== Nlp (Nucleoplasmin-like protein), Drosophila melanogaster ==

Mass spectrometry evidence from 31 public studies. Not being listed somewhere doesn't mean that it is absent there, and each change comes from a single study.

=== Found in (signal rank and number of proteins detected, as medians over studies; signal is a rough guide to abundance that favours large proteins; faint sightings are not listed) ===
- embryo	rank 36 of 1600 (1 study)
- S2 cells	rank 44 of 1400 (1 study)
- S2 cells (Drosophila melanogaster with Cricket paralysis virus)	rank 60 of 750 (2 studies, 34 to 86)
- S2R+ cells	rank 180 of 4200 (1 study)
- prepupa	rank 320 of 6900 (1 study)
- larva	rank 340 of 5100 (2 studies, 260 to 430)
- testis	rank 380 of 5700 (1 study)
- head	rank 420 of 4600 (4 studies, 320 to 480)
- preblastoderm embryo extract	rank 360 of 2500 (1 study)
- whole body	rank 690 of 3100 (3 studies, 270 to 1000)
- flight muscle	rank 590 of 2200 (1 study)
- trachea	rank 360 of 700 (1 study)
- midgut	rank 820 of 1400 (3 studies, 580 to 900)
- male accessory gland	rank 830 of 1500 (1 study)

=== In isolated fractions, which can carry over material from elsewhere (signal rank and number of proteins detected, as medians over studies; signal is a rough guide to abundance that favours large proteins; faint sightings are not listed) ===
- L2-4 cells, soluble nuclear extract	rank 6 of 3800 (1 study)
- L2-4 cells, chromatin	rank 17 of 3400 (1 study)
- L2-4 cells, final pellet	rank 25 of 3300 (1 study)
- L2-4 cells, cytoplasm	rank 32 of 3300 (1 study)
- L2-4 cells, membranes	rank 52 of 3900 (1 study)
- embryo, nuclear matrix	rank 170 of 1300 (1 study)
- ovarian somatic cells, chromatin	rank 130 of 690 (1 study)
- S2 cells, lipid droplets	rank 420 of 4100 (1 study)
- brain, mitochondria	rank 320 of 2000 (1 study)
- embryo, nucleus	rank 550 of 3600 (1 study)
- Kc167 cells, nucleus	rank 750 of 3600 (1 study)

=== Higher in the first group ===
- P. entomophila infection (16 h) vs uninfected [dissected guts of adult male Drosophila melanogaster]: 1.5x (n=5)
- P. entomophila infection (16 h) vs uninfected [dissected guts of adult female Drosophila melanogaster]: 3.6x (n=5)

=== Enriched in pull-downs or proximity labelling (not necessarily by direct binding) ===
- cytosolic V5-TurboID vs lacZ without TurboID [NeutrAvidin pull-downs of biotinylated proteins from fat body of Drosophila melanogaster larvae 0 h after wing imaginal disc ablation]: 6.1x (n=3)
- Hrp48-GFP pull-down vs GFP alone [anti-GFP pull-downs from ovaries of transgenic Drosophila melanogaster flies]: quantified only in Hrp48 (n=3)

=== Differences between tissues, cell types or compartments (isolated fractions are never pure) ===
- jump muscle vs flight muscle [Drosophila melanogaster]: 1.3x higher (n=2)

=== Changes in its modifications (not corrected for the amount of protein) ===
- K68 SUMOylation (diGly remnant on lysine) (Q27415): 6xHis-SUMO-TR pull-down vs wild-type control pull-down [ovaries of adult Drosophila melanogaster, Ni-affinity purified and K-GG enriched]: quantified only in His-SUMO (n=3)